# gpsA Glycerol-3-phosphate dehydrogenase [NAD(P)+], Staphylococcus aureus

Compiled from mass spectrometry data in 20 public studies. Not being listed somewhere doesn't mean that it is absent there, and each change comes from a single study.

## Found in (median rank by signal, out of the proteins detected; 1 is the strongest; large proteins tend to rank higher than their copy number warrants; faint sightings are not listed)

* cultured cells — rank 420 of 1300 (20 studies, middle half 370 to 520)

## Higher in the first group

* Staphylococcus aureus JE2 (MRSA) cultures grown on agar | growth on bovine serum vs growth on BHI | 2.4x (n=5)
* Staphylococcus aureus JE2 (MRSA) cultures grown on agar | growth in milk vs growth on BHI | 2.1x (n=5)